== PF3D7_1302500 (Helicase ATP-binding domain-containing protein) in Plasmodium falciparum [Q8IET9] ==

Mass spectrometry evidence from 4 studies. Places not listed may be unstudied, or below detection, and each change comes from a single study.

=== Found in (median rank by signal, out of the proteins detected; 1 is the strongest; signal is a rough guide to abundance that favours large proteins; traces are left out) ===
- gametocytes: #1100 of 4300 (1 study)
- cultured cells: #1700 of 3800 (2 studies, 1400 to 2000)
- asexual blood stage (Plasmodium falciparum with Homo sapiens): #3800 of 5900 (1 study)

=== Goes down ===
- Plasmodium falciparum IGP2 gametocytes in cultured human red blood cells; DPL deletion vs wild type, day 9: 1.6-fold (n=4)
- Plasmodium falciparum IGP2 gametocytes in cultured human red blood cells; DPL deletion vs wild type, day 12: 1.5-fold (n=4)

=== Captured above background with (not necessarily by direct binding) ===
- streptavidin pull-downs from Plasmodium falciparum 3D7-iGP stage III gametocytes grown in human erythrocytes; SPM3-BirA*-GFP pull-down vs parental control pull-down: 2.8-fold (n=3)